**Schizosaccharomyces pombe rps5 – Small ribosomal subunit protein uS7A**

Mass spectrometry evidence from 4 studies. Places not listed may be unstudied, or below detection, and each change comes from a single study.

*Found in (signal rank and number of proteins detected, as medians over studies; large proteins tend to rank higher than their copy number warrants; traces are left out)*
• cultured cells	#130 of 2400 (2 studies, 120 to 140)

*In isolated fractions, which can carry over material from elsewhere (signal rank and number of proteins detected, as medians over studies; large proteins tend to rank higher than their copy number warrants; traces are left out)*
• cultured cells, culture medium	#530 of 2800 (1 study)

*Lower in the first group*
• phosphate-free medium for 4 h vs before starvation — Schizosaccharomyces pombe whole-cell lysates — 1.4×
• phosphate-free medium for 8 h vs before starvation — Schizosaccharomyces pombe whole-cell lysates — 2.5×
• phosphate-free medium for 12 h vs before starvation — Schizosaccharomyces pombe whole-cell lysates — 4.1×
• phosphate-free medium for 24 h vs before starvation — Schizosaccharomyces pombe whole-cell lysates — 6.5×